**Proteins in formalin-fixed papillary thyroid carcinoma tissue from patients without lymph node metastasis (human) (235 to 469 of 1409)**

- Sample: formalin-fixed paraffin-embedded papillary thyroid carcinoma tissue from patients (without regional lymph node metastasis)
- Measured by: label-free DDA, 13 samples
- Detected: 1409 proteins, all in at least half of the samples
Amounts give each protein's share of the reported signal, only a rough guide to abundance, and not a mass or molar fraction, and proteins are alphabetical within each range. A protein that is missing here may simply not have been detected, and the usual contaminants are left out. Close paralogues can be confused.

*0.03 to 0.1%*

| gene | protein name |
| --- | --- |
| ACAA2 | 3-ketoacyl-CoA thiolase, mitochondrial |
| ACTR2 | Actin-related protein 2 |
| AHCY | Adenosylhomocysteinase |
| AHNAK | Neuroblast differentiation-associated protein AHNAK |
| AK1 | Adenylate kinase isoenzyme 1 |
| AK2 | Adenylate kinase 2, mitochondrial |
| AK3 | GTP:AMP phosphotransferase AK3, mitochondrial |
| AKR1A1 | Aldo-keto reductase family 1 member A1 |
| AKR1B1 | Aldo-keto reductase family 1 member B1 |
| ALDH1A1 | Aldehyde dehydrogenase 1A1 |
| ALDH2 | Aldehyde dehydrogenase, mitochondrial |
| ALDH7A1 | Alpha-aminoadipic semialdehyde dehydrogenase |
| ANP32A | Acidic leucine-rich nuclear phosphoprotein 32 family member A |
| ANXA3 | Annexin A3 |
| ANXA4 | Annexin A4 |
| APOE | Apolipoprotein E |
| APRT | Adenine phosphoribosyltransferase |
| ARF4 | ADP-ribosylation factor 4 |
| ARHGDIB | Rho GDP-dissociation inhibitor 2 |
| ARL8A | ADP-ribosylation factor-like protein 8A |
| ARPC4 | Actin-related protein 2/3 complex subunit 4 |
| ARPC5 | Actin-related protein 2/3 complex subunit 5 |
| ATP1A1 | Sodium/potassium-transporting ATPase subunit alpha-1 |
| ATP1B1 | Sodium/potassium-transporting ATPase subunit beta-1 |
| ATP5F1C | ATP synthase F(1) complex subunit gamma, mitochondrial |
| ATP5F1EP2/ATP5F1E | ATP synthase subunit epsilon-like protein, mitochondrial |
| ATP5ME | ATP synthase F(0) complex subunit e, mitochondrial |
| ATP5MG | ATP synthase F(0) complex subunit g, mitochondrial |
| ATP5PD | ATP synthase peripheral stalk subunit d, mitochondrial |
| ATP6V1A | V-type proton ATPase catalytic subunit A |
| BDH2 | Dehydrogenase/reductase SDR family member 6 |
| BLVRB | Flavin reductase (NADPH) |
| C3 | Complement C3 |
| CA1 | Carbonic anhydrase 1 |
| CALR | Calreticulin |
| CAPN1 | Calpain-1 catalytic subunit |
| CAPZA2 | F-actin-capping protein subunit alpha-2 |
| CAPZB | F-actin-capping protein subunit beta |
| CAT | Catalase |
| CBR1 | Carbonyl reductase [NADPH] 1 |
| CCT2 | T-complex protein 1 subunit beta |
| CCT4 | T-complex protein 1 subunit delta |
| CCT8 | T-complex protein 1 subunit theta |
| CKAP4 | Cytoskeleton-associated protein 4 |
| CNPY2 | Protein canopy homolog 2 |
| CORO1A | Coronin-1A |
| COTL1 | Coactosin-like protein |
| COX4I1 | Cytochrome c oxidase subunit 4 isoform 1, mitochondrial |
| CPQ | Carboxypeptidase Q |
| CRYZ | Quinone oxidoreductase |
| CTSZ | Cathepsin Z |
| CYB5R3 | NADH-cytochrome b5 reductase 3 |
| DAD1 | Dolichyl-diphosphooligosaccharide--protein glycosyltransferase subunit DAD1 |
| DDAH1 | N(G),N(G)-dimethylarginine dimethylaminohydrolase 1 |
| DECR1 | 2,4-dienoyl-CoA reductase [(3E)-enoyl-CoA-producing], mitochondrial |
| DLAT | Dihydrolipoyllysine-residue acetyltransferase component of pyruvate dehydrogenase complex, mitochondrial |
| DLD | Dihydrolipoyl dehydrogenase, mitochondrial |
| DLST | Dihydrolipoyllysine-residue succinyltransferase component of 2-oxoglutarate dehydrogenase complex, mitochondrial |
| DPP7 | Dipeptidyl peptidase 2 |
| DPYSL2 | Dihydropyrimidinase-related protein 2 |
| DYNLRB1/DYNLRB2 | Dynein light chain roadblock-type 1 |
| ECH1 | Delta(3,5)-Delta(2,4)-dienoyl-CoA isomerase, mitochondrial |
| EHD4 | EH domain-containing protein 4 |
| EIF4A2 | Eukaryotic initiation factor 4A-II |
| ELAVL1 | ELAV-like protein 1 |
| ERH | Enhancer of rudimentary homolog |
| ERMP1 | Endoplasmic reticulum metallopeptidase 1 |
| ETFA | Electron transfer flavoprotein subunit alpha, mitochondrial |
| ETFB | Electron transfer flavoprotein subunit beta |
| ETHE1 | Persulfide dioxygenase ETHE1, mitochondrial |
| EZR | Ezrin |
| FABP5 | Fatty acid-binding protein 5 |
| FBN1 | Fibrillin-1 |
| FGG | Fibrinogen gamma chain |
| FSCN1 | Fascin |
| FTH1 | Ferritin heavy chain |
| GAA | Lysosomal alpha-glucosidase |
| GANAB | Neutral alpha-glucosidase AB |
| GDI2 | Rab GDP dissociation inhibitor beta |
| GNAI2 | Guanine nucleotide-binding protein G(i) subunit alpha-2 |
| GOT2 | Aspartate aminotransferase, mitochondrial |
| GPX1 | Glutathione peroxidase 1 |
| GPX3 | Glutathione peroxidase 3 |
| GRHPR | Glyoxylate reductase/hydroxypyruvate reductase |
| GSTO1 | Glutathione S-transferase omega-1 |
| H1-10 | Histone H1.10 |
| H1-5 | Histone H1.5 |
| HADHA | Trifunctional enzyme subunit alpha, mitochondrial |
| HADHB | Trifunctional enzyme subunit beta, mitochondrial |
| HDGF | Hepatoma-derived growth factor |
| HIBADH | 3-hydroxyisobutyrate dehydrogenase, mitochondrial |
| HINT1 | Adenosine 5'-monophosphoramidase HINT1 |
| HMGB1/HMGB1P1 | High mobility group protein B1 |
| HMGN2 | Non-histone chromosomal protein HMG-17 |
| HMGN4 | High mobility group nucleosome-binding domain-containing protein 4 |
| HNRNPA3 | Heterogeneous nuclear ribonucleoprotein A3 |
| HNRNPH1 | Heterogeneous nuclear ribonucleoprotein H |
| HNRNPH3 | Heterogeneous nuclear ribonucleoprotein H3 |
| HNRNPR | Heterogeneous nuclear ribonucleoprotein R |
| HP | Haptoglobin |
| HP1BP3 | Heterochromatin protein 1-binding protein 3 |
| HPX | Hemopexin |
| HSP90AA1 | Heat shock protein HSP 90-alpha |
| HSPE1 | 10 kDa heat shock protein, mitochondrial |
| IDH1 | Isocitrate dehydrogenase [NADP] cytoplasmic |
| IDH2 | Isocitrate dehydrogenase [NADP], mitochondrial |
| IGHG3 | Immunoglobulin heavy constant gamma 3 |
| IGLC2/IGLC3 | Immunoglobulin lambda constant 2 |
| ILF2 | Interleukin enhancer-binding factor 2 |
| IMMT | MICOS complex subunit MIC60 |
| IQGAP1 | Ras GTPase-activating-like protein IQGAP1 |
| ISLR | Immunoglobulin superfamily containing leucine-rich repeat protein |
| IVD | Isovaleryl-CoA dehydrogenase, mitochondrial |
| KARS1 | Lysine--tRNA ligase |
| KHDRBS1 | KH domain-containing, RNA-binding, signal transduction-associated protein 1 |
| KPNB1 | Importin subunit beta-1 |
| LAP3 | Cytosol aminopeptidase |
| LGALS1 | Galectin-1 |
| LMNB2 | Lamin-B2 |
| LTA4H | Leukotriene A-4 hydrolase |
| MACROH2A1 | Core histone macro-H2A.1 |
| MAP4 | Microtubule-associated protein 4 |
| MAPK1 | Mitogen-activated protein kinase 1 |
| MDH1 | Malate dehydrogenase, cytoplasmic |
| MIF | Macrophage migration inhibitory factor |
| MVP | Major vault protein |
| MYH9 | Myosin-9 |
| MYO1C | Unconventional myosin-Ic |
| MYO1D | Unconventional myosin-Id |
| NCL | Nucleolin |
| NIPSNAP2 | Protein NipSnap homolog 2 |
| NME2/NME2P1 | Nucleoside diphosphate kinase B |
| NNT | NAD(P) transhydrogenase, mitochondrial |
| NONO | Non-POU domain-containing octamer-binding protein |
| NPM1 | Nucleophosmin |
| NUTF2 | Nuclear transport factor 2 |
| OGDH | 2-oxoglutarate dehydrogenase complex component E1 |
| OGN | Mimecan |
| P4HB | Protein disulfide-isomerase |
| PCBP2 | Poly(rC)-binding protein 2 |
| PDHB | Pyruvate dehydrogenase E1 component subunit beta, mitochondrial |
| PDLIM1 | PDZ and LIM domain protein 1 |
| PGRMC2 | Membrane-associated progesterone receptor component 2 |
| PLEC | Plectin |
| PLS3 | Plastin-3 |
| POTEE/POTEI/POTEJ | POTE ankyrin domain family member E |
| PRKAR2A | cAMP-dependent protein kinase type II-alpha regulatory subunit |
| PRKCSH | Glucosidase 2 subunit beta |
| PRKDC | DNA-dependent protein kinase catalytic subunit |
| PSMA1 | Proteasome subunit alpha type-1 |
| PSMA3 | Proteasome subunit alpha type-3 |
| PSMA4 | Proteasome subunit alpha type-4 |
| PSMB10 | Proteasome subunit beta type-10 |
| PSMB3 | Proteasome subunit beta type-3 |
| PSMB4 | Proteasome subunit beta type-4 |
| PSMB6 | Proteasome subunit beta type-6 |
| PSMB9 | Proteasome subunit beta type-9 |
| PTBP1 | Polypyrimidine tract-binding protein 1 |
| PTMS | Parathymosin |
| PYGB | Glycogen phosphorylase, brain form |
| QDPR | Dihydropteridine reductase |
| RAB11B/RAB11A | Ras-related protein Rab-11B |
| RAB1A | Ras-related protein Rab-1A |
| RAB1B | Ras-related protein Rab-1B |
| RAB5C | Ras-related protein Rab-5C |
| RAB7A | Ras-related protein Rab-7a |
| RAC1/RAC3 | Ras-related C3 botulinum toxin substrate 1 |
| RACK1 | Small ribosomal subunit protein RACK1 |
| RALY | RNA-binding protein Raly |
| RAP1B/RAP1A/RAP1BL | Ras-related protein Rap-1b |
| RBMX | RNA-binding motif protein, X chromosome |
| RNH1 | Ribonuclease inhibitor |
| RPL10 | Large ribosomal subunit protein uL16 |
| RPL18 | Large ribosomal subunit protein eL18 |
| RPL18A | Large ribosomal subunit protein eL20 |
| RPL19 | Large ribosomal subunit protein eL19 |
| RPL26/RPL26L1 | Large ribosomal subunit protein uL24 |
| RPL27 | Large ribosomal subunit protein eL27 |
| RPL28 | Large ribosomal subunit protein eL28 |
| RPL3 | Large ribosomal subunit protein uL3 |
| RPL35A | Large ribosomal subunit protein eL33 |
| RPLP0/RPLP0P6 | Large ribosomal subunit protein uL10 |
| RPN1 | Dolichyl-diphosphooligosaccharide--protein glycosyltransferase subunit 1 |
| RPS12 | Small ribosomal subunit protein eS12 |
| RPS13 | Small ribosomal subunit protein uS15 |
| RPS15 | Small ribosomal subunit protein uS19 |
| RPS21 | Small ribosomal subunit protein eS21 |
| RPS27 | Small ribosomal subunit protein eS27 |
| RPS28 | Small ribosomal subunit protein eS28 |
| RPS4X | Small ribosomal subunit protein eS4, X isoform |
| RPS7 | Small ribosomal subunit protein eS7 |
| RPS9 | Small ribosomal subunit protein uS4 |
| RRBP1 | Ribosome-binding protein 1 |
| S100A10 | Protein S100-A10 |
| S100A11 | Protein S100-A11 |
| SCFD1 | Sec1 family domain-containing protein 1 |
| SEC61B | Protein transport protein Sec61 subunit beta |
| SEPTIN11 | Septin-11 |
| SEPTIN2 | Septin-2 |
| SEPTIN9 | Septin-9 |
| SERPINB1 | Leukocyte elastase inhibitor |
| SERPINB6 | Serpin B6 |
| SH3BGRL | Adapter SH3BGRL |
| SND1 | Staphylococcal nuclease domain-containing protein 1 |
| SNRPD2 | Small nuclear ribonucleoprotein Sm D2 |
| SNTB1 | Beta-1-syntrophin |
| SPTBN1 | Spectrin beta chain, non-erythrocytic 1 |
| SQOR | Sulfide:quinone oxidoreductase, mitochondrial |
| SRI | Sorcin |
| SRSF2 | Serine/arginine-rich splicing factor 2 |
| SSBP1 | Single-stranded DNA-binding protein, mitochondrial |
| ST13/ST13P5/ST13P4 | Hsc70-interacting protein |
| SUCLG2 | Succinate--CoA ligase [GDP-forming] subunit beta, mitochondrial |
| SYNCRIP | Heterogeneous nuclear ribonucleoprotein Q |
| TCP1 | T-complex protein 1 subunit alpha |
| TFG | Protein TFG |
| TKFC | Triokinase/FMN cyclase |
| TLN1 | Talin-1 |
| TMT1A | Thiol S-methyltransferase TMT1A |
| TPO | Thyroid peroxidase |
| TYMP | Thymidine phosphorylase |
| UBE2I | SUMO-conjugating enzyme UBC9 |
| UBE2N/UBE2NL | Ubiquitin-conjugating enzyme E2 N |
| UFL1 | E3 UFM1-protein ligase 1 |
| UFM1 | Ubiquitin-fold modifier 1 |
| UGP2 | UTP--glucose-1-phosphate uridylyltransferase |
| UQCRC2 | Cytochrome b-c1 complex subunit 2, mitochondrial |
| VARS1 | Valine--tRNA ligase |
| VAT1 | Synaptic vesicle membrane protein VAT-1 homolog |
| VCL | Vinculin |
| VDAC1 | Non-selective voltage-gated ion channel VDAC1 |
| WDR1 | WD repeat-containing protein 1 |
| XRCC6 | X-ray repair cross-complementing protein 6 |
| YWHAG | 14-3-3 protein gamma |
| YWHAH | 14-3-3 protein eta |